**ERG6 (Note:Similar to ERG6 Sterol 24-C-methyltransferase (Yarrowia lipolytica (strain CLIB 122 / E 150))) in Yarrowia lipolytica [YALI_ATCC20460_F003770.1]**

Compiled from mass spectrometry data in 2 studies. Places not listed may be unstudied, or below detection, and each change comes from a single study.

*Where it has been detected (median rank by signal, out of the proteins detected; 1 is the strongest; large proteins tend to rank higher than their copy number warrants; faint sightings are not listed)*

* cultured cells  rank 360 of 4300 (2 studies, 240 to 480)

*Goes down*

* 29 h vs 8 h — Yarrowia lipolytica W29 cells in a time-course culture — 2-fold (n=2)
* 50 h vs 8 h — Yarrowia lipolytica W29 cells in a time-course culture — 2-fold (n=3)